# MMP1036 (Band 7 protein:Stomatin), Methanococcus maripaludis

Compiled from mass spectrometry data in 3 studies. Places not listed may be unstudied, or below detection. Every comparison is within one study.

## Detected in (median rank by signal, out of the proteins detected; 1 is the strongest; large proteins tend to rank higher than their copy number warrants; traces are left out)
cultured cells; no. 75 of 730 (3 studies, 52 to 210)
cultured cells (Methanococcus maripaludis with Desulfovibrio vulgaris); no. 1100 of 3000 (1 study)

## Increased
syntrophic coculture of Methanococcus maripaludis and Desulfovibrio vulgaris; HR2 coculture sample 300 vs ancestral coculture: 2.3-fold (n=5)
syntrophic coculture of Methanococcus maripaludis and Desulfovibrio vulgaris; HR2 coculture sample 1000 vs ancestral coculture: 2.2-fold (n=5)